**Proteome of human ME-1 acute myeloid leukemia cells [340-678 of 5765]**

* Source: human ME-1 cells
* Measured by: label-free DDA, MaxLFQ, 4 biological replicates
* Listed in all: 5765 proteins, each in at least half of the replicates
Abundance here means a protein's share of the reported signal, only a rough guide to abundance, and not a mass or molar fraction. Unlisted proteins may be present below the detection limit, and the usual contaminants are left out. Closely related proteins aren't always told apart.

| gene | accession | share (%) |
| --- | --- | --- |
| H2AX | P16104 | 0.058 |
| ST13/ST13P5 | P50502 | 0.058 |
| RALY | Q9UKM9 | 0.058 |
| RPS7 | P62081 | 0.058 |
| SRSF7 | Q16629 | 0.058 |
| GTF2I | P78347 | 0.058 |
| DHX15 | O43143 | 0.057 |
| SRSF3 | P84103 | 0.057 |
| ATP2A2 | P16615 | 0.057 |
| LMAN1 | P49257 | 0.057 |
| ARF1 | P84077 | 0.057 |
| ADK | P55263 | 0.057 |
| GRK2 | P25098 | 0.057 |
| RPL19 | P84098 | 0.057 |
| BCAP31 | P51572 | 0.057 |
| NUDC | Q9Y266 | 0.057 |
| MYO1G | B0I1T2 | 0.056 |
| SF3B2 | Q13435 | 0.056 |
| UBE2N | P61088 | 0.056 |
| TARS1 | P26639 | 0.056 |
| COPB1 | P53618 | 0.056 |
| ALDH18A1 | P54886 | 0.055 |
| SLC25A3 | Q00325 | 0.055 |
| TPT1 | P13693 | 0.055 |
| ATP5PD | O75947 | 0.055 |
| SRRT | Q9BXP5 | 0.054 |
| STT3A | P46977 | 0.054 |
| CYB5R3 | P00387 | 0.054 |
| RPL26 | P61254 | 0.054 |
| RPL18A | Q02543 | 0.054 |
| MACF1 | H3BPE1 | 0.054 |
| NOP56 | O00567 | 0.054 |
| NAP1L1 | P55209 | 0.053 |
| RPS23 | P62266 | 0.053 |
| ETFA | P13804 | 0.053 |
| RPS15A | P62244 | 0.053 |
| CNDP2 | Q96KP4 | 0.053 |
| UQCRC1 | P31930 | 0.053 |
| MTDH | Q86UE4 | 0.053 |
| GATD3 | P0DPI2 | 0.053 |
| EIF4B | P23588 | 0.053 |
| RUVBL2 | Q9Y230 | 0.053 |
| GMPS | P49915 | 0.053 |
| ARHGDIA | P52565 | 0.053 |
| SF3B3 | Q15393 | 0.052 |
| RPL23 | P62829 | 0.052 |
| NAT10 | Q9H0A0 | 0.052 |
| RTCB | Q9Y3I0 | 0.052 |
| FKBP5 | Q13451 | 0.051 |
| CACYBP | Q9HB71 | 0.051 |
| KHDRBS1 | Q07666 | 0.051 |
| PTPN6 | P29350 | 0.051 |
| RPL24 | P83731 | 0.051 |
| ABCE1 | P61221 | 0.051 |
| DDB1 | Q16531 | 0.05 |
| RPL27A | P46776 | 0.05 |
| HP1BP3 | Q5SSJ5 | 0.05 |
| SNRPD2 | P62316 | 0.05 |
| PSME2 | Q9UL46 | 0.05 |
| HNRNPDL | O14979 | 0.05 |
| LRRC59 | Q96AG4 | 0.05 |
| SEPTIN7 | Q16181 | 0.05 |
| PSMA1 | P25786 | 0.05 |
| PCBP2 | Q15366 | 0.05 |
| RPS27 | P42677 | 0.05 |
| B2M | P61769 | 0.049 |
| H3-7 | Q5TEC6 | 0.049 |
| CNBP | P62633 | 0.049 |
| AARS1 | P49588 | 0.049 |
| YBX1 | P67809 | 0.049 |
| DLD | P09622 | 0.049 |
| RPL23A | P62750 | 0.048 |
| GSPT1 | P15170 | 0.048 |
| CBX3 | Q13185 | 0.048 |
| EIF4G1 | Q04637 | 0.048 |
| H3-3A | P84243 | 0.048 |
| PFKP | Q01813 | 0.048 |
| IPO7 | O95373 | 0.048 |
| PGM2 | Q96G03 | 0.048 |
| FAH | P16930 | 0.048 |
| LBR | Q14739 | 0.047 |
| EEF1B2 | P24534 | 0.047 |
| CYRIB | Q9NUQ9 | 0.047 |
| SEPTIN6 | Q14141 | 0.047 |
| SSRP1 | Q08945 | 0.047 |
| ACO2 | Q99798 | 0.047 |
| TMED10 | P49755 | 0.047 |
| NOP58 | Q9Y2X3 | 0.047 |
| ATP5PB | P24539 | 0.047 |
| HSPH1 | Q92598 | 0.047 |
| TUBB4B | P68371 | 0.046 |
| RCC2 | Q9P258 | 0.046 |
| HNRNPAB | Q99729 | 0.046 |
| UBR4 | Q5T4S7 | 0.046 |
| FLNB | O75369 | 0.046 |
| NAA15 | Q9BXJ9 | 0.046 |
| FUBP1 | Q96AE4 | 0.046 |
| COTL1 | Q14019 | 0.046 |
| ANXA11 | P50995 | 0.046 |
| ITGB2 | P05107 | 0.046 |
| UNC13D | Q70J99 | 0.046 |
| ZYX | Q15942 | 0.046 |
| SCP2 | P22307 | 0.046 |
| MARS1 | P56192 | 0.046 |
| PSMA5 | P28066 | 0.046 |
| LAP3 | P28838 | 0.046 |
| U2AF2 | P26368 | 0.045 |
| PSMA7 | O14818 | 0.045 |
| COPG1 | Q9Y678 | 0.045 |
| SRSF6 | Q13247 | 0.045 |
| RPL28 | P46779 | 0.045 |
| EIF3C/EIF3CL | Q99613 | 0.045 |
| HADH | Q16836 | 0.045 |
| COX4I1 | P13073 | 0.045 |
| PRPF19 | Q9UMS4 | 0.045 |
| QARS1 | P47897 | 0.045 |
| VAPA | Q9P0L0 | 0.045 |
| ELMO1 | Q92556 | 0.045 |
| SMARCC2 | Q8TAQ2 | 0.044 |
| TPP2 | P29144 | 0.044 |
| RPS17 | P08708 | 0.044 |
| DKC1 | O60832 | 0.044 |
| C1QBP | Q07021 | 0.044 |
| RPL13A | P40429 | 0.043 |
| AK3 | Q9UIJ7 | 0.043 |
| GNAI2 | P04899 | 0.043 |
| NIT2 | Q9NQR4 | 0.043 |
| MAT2A | P31153 | 0.043 |
| ACAA2 | P42765 | 0.043 |
| RPL31 | P62899 | 0.043 |
| ATIC | P31939 | 0.043 |
| ANXA7 | P20073 | 0.043 |
| HPRT1 | P00492 | 0.043 |
| RPL14 | P50914 | 0.043 |
| DUT | P33316 | 0.043 |
| IPO4 | Q8TEX9 | 0.043 |
| CSTB | P04080 | 0.043 |
| BZW2 | Q9Y6E2 | 0.043 |
| H2AZ2/H2AZ1 | Q71UI9 | 0.042 |
| RPL27 | P61353 | 0.042 |
| UBA2 | Q9UBT2 | 0.042 |
| ARHGAP1 | Q07960 | 0.042 |
| MTPN | P58546 | 0.042 |
| DDT/DDTL | P30046 | 0.042 |
| CAPZA1 | P52907 | 0.042 |
| GOT2 | P00505 | 0.042 |
| EIF2S3/EIF2S3B | P41091 | 0.042 |
| G3BP1 | Q13283 | 0.041 |
| HLA-DRA | P01903 | 0.041 |
| RPS14 | P62263 | 0.041 |
| ERP29 | P30040 | 0.041 |
| NPEPPS | P55786 | 0.041 |
| COPB2 | P35606 | 0.041 |
| GPX1 | P07203 | 0.041 |
| CHCHD3 | Q9NX63 | 0.041 |
| MYBBP1A | Q9BQG0 | 0.04 |
| PLIN3 | O60664 | 0.04 |
| SF3A1 | Q15459 | 0.04 |
| ANXA1 | P04083 | 0.04 |
| PNP | P00491 | 0.04 |
| PPA2 | Q9H2U2 | 0.04 |
| EIF3B | P55884 | 0.04 |
| PDS5B | Q9NTI5 | 0.04 |
| UGGT1 | Q9NYU2 | 0.04 |
| DNM1L | O00429 | 0.04 |
| KARS1 | Q15046 | 0.04 |
| TXNL1 | O43396 | 0.04 |
| DDX18 | Q9NVP1 | 0.04 |
| ADAR | P55265 | 0.04 |
| APMAP | Q9HDC9 | 0.04 |
| MAP4 | E7EVA0 | 0.04 |
| CAPZA2 | P47755 | 0.04 |
| RPL9 | P32969 | 0.039 |
| USP7 | Q93009 | 0.039 |
| RPL10 | P27635 | 0.039 |
| ARPC1B | O15143 | 0.039 |
| EIF3J | O75822 | 0.039 |
| LONP1 | P36776 | 0.039 |
| TCOF1 | Q13428 | 0.039 |
| LYPLA1 | O75608 | 0.039 |
| PSMD2 | Q13200 | 0.039 |
| HSD17B12 | Q53GQ0 | 0.038 |
| EIF5B | O60841 | 0.038 |
| STRAP | Q9Y3F4 | 0.038 |
| NSF | P46459 | 0.038 |
| ELAVL1 | Q15717 | 0.038 |
| UBE2L3 | P68036 | 0.038 |
| AHSA1 | O95433 | 0.038 |
| UPF1 | Q92900 | 0.038 |
| PSMD11 | O00231 | 0.038 |
| USP5 | P45974 | 0.038 |
| NUP210 | Q8TEM1 | 0.038 |
| RCC1 | P18754 | 0.038 |
| ARPC2 | O15144 | 0.038 |
| SLIRP | Q9GZT3 | 0.038 |
| BCLAF1 | Q9NYF8 | 0.038 |
| GSTO1 | P78417 | 0.037 |
| RBM14 | Q96PK6 | 0.037 |
| SSR4 | P51571 | 0.037 |
| SOD2 | P04179 | 0.037 |
| STAT5A | P42229 | 0.037 |
| NUDT5 | Q9UKK9 | 0.037 |
| ERH | P84090 | 0.037 |
| AFG3L2 | Q9Y4W6 | 0.037 |
| USP14 | P54578 | 0.037 |
| CAPN1 | P07384 | 0.037 |
| KTN1 | Q86UP2 | 0.037 |
| LETM1 | O95202 | 0.037 |
| NOMO2/NOMO3 | Q5JPE7 | 0.037 |
| RSL1D1 | O76021 | 0.037 |
| MANF | P55145 | 0.036 |
| OLA1 | Q9NTK5 | 0.036 |
| RPL35A | P18077 | 0.036 |
| ACIN1 | S4R3H4 | 0.036 |
| DNM2 | P50570 | 0.036 |
| SAE1 | Q9UBE0 | 0.036 |
| EIF2S2 | P20042 | 0.036 |
| STOM | P27105 | 0.036 |
| PSAP | P07602 | 0.036 |
| EIF3L | Q9Y262 | 0.036 |
| EIF2S1 | P05198 | 0.036 |
| ACADVL | P49748 | 0.036 |
| PDCD11 | Q14690 | 0.036 |
| SUB1 | P53999 | 0.036 |
| RAD50 | Q92878 | 0.036 |
| TMPO | P42166 | 0.036 |
| MTA2 | O94776 | 0.036 |
| PDHB | P11177 | 0.036 |
| RTRAF | Q9Y224 | 0.036 |
| ATAD3A | Q9NVI7 | 0.036 |
| SRM | P19623 | 0.036 |
| PFAS | O15067 | 0.035 |
| BLMH | Q13867 | 0.035 |
| ATP5PO | P48047 | 0.035 |
| ATP6V1A | P38606 | 0.035 |
| PDHA1 | P08559 | 0.035 |
| ESYT2 | A0FGR8 | 0.035 |
| USO1 | O60763 | 0.035 |
| PRDX4 | Q13162 | 0.035 |
| PSIP1 | O75475 | 0.035 |
| RAB10 | P61026 | 0.035 |
| ANXA4 | P09525 | 0.035 |
| STT3B | Q8TCJ2 | 0.035 |
| PLPBP | O94903 | 0.034 |
| OPA1 | O60313 | 0.034 |
| NHERF1 | O14745 | 0.034 |
| HEATR1 | Q9H583 | 0.034 |
| SERPINB6 | P35237 | 0.034 |
| APEH | P13798 | 0.034 |
| EIF6 | P56537 | 0.034 |
| ACTN1 | P12814 | 0.034 |
| CNPY2 | Q9Y2B0 | 0.034 |
| RPS26/RPS26P11 | P62854 | 0.034 |
| RPL34 | P49207 | 0.034 |
| FARSB | Q9NSD9 | 0.034 |
| LAMP2 | P13473 | 0.034 |
| ERO1A | Q96HE7 | 0.034 |
| SUCLG2 | Q96I99 | 0.034 |
| PREP | P48147 | 0.034 |
| EIF4A3 | P38919 | 0.034 |
| SH3BGRL | O75368 | 0.034 |
| PSMD13 | Q9UNM6 | 0.034 |
| HNRNPH3 | P31942 | 0.034 |
| LMNB2 | Q03252 | 0.034 |
| LARP1 | Q6PKG0 | 0.034 |
| HNRNPUL1 | Q9BUJ2 | 0.033 |
| TRA2B | P62995 | 0.033 |
| NUDT21 | O43809 | 0.033 |
| UBE2V1 | Q13404 | 0.033 |
| IDH3A | P50213 | 0.033 |
| CALU | O43852 | 0.033 |
| RAB6A | P20340 | 0.033 |
| DDX6 | P26196 | 0.033 |
| ME2 | P23368 | 0.033 |
| TMX1 | Q9H3N1 | 0.033 |
| AIMP2 | Q13155 | 0.033 |
| FUS | P35637 | 0.033 |
| HSD17B10 | Q99714 | 0.033 |
| GSS | P48637 | 0.033 |
| NUP93 | Q8N1F7 | 0.033 |
| AIFM1 | O95831 | 0.033 |
| SNU13 | P55769 | 0.032 |
| VPS13C | Q709C8 | 0.032 |
| ECHS1 | P30084 | 0.032 |
| NOP2 | P46087 | 0.032 |
| DDX46 | Q7L014 | 0.032 |
| SRP68 | Q9UHB9 | 0.032 |
| MRE11 | P49959 | 0.032 |
| AIP | O00170 | 0.032 |
| AP1B1 | Q10567 | 0.032 |
| ALYREF | Q86V81 | 0.032 |
| SYNE2 | Q8WXH0 | 0.032 |
| PSMB1 | P20618 | 0.032 |
| IARS2 | Q9NSE4 | 0.032 |
| SSBP1 | Q04837 | 0.032 |
| WDR11 | Q9BZH6 | 0.032 |
| STOML2 | Q9UJZ1 | 0.032 |
| IVD | P26440 | 0.032 |
| ERAP1 | Q9NZ08 | 0.032 |
| SEC31A | O94979 | 0.032 |
| PSMD7 | P51665 | 0.032 |
| SRP14 | P37108 | 0.032 |
| PSMA6 | P60900 | 0.032 |
| TWF2 | Q6IBS0 | 0.032 |
| TOMM70 | O94826 | 0.032 |
| MAN2B1 | O00754 | 0.032 |
| EIF4E | P06730 | 0.031 |
| TSN | Q15631 | 0.031 |
| RCN1 | Q15293 | 0.031 |
| NAMPT | P43490 | 0.031 |
| SF3A3 | Q12874 | 0.031 |
| SMARCA5 | O60264 | 0.031 |
| UBE2I | P63279 | 0.031 |
| GSR | P00390 | 0.031 |
| LMAN2 | Q12907 | 0.031 |
| SRP9 | P49458 | 0.031 |
| TPM4 | P67936 | 0.031 |
| API5 | Q9BZZ5 | 0.031 |
| SRRM2 | Q9UQ35 | 0.031 |
| ADSL | P30566 | 0.031 |
| DLST | P36957 | 0.031 |
| ANP32E | Q9BTT0 | 0.031 |
| ARHGEF2 | Q92974 | 0.03 |
| KIF5B | P33176 | 0.03 |
| SKP1 | P63208 | 0.03 |
| MYL12A | P19105 | 0.03 |
| GRHPR | Q9UBQ7 | 0.03 |
| IGF2BP2 | Q9Y6M1 | 0.03 |
| SUMO2 | P61956 | 0.03 |
| PRPF6 | O94906 | 0.03 |
| RNF213 | Q63HN8 | 0.03 |
| SRSF2 | Q01130 | 0.03 |
| INPP5D | Q92835 | 0.03 |
| TBRG4 | Q969Z0 | 0.03 |
| ATP5F1C | P36542 | 0.03 |
| CYFIP1 | Q7L576 | 0.03 |
| HSPB1 | P04792 | 0.03 |
| CNOT1 | A5YKK6 | 0.03 |
| TCEA1 | P23193 | 0.03 |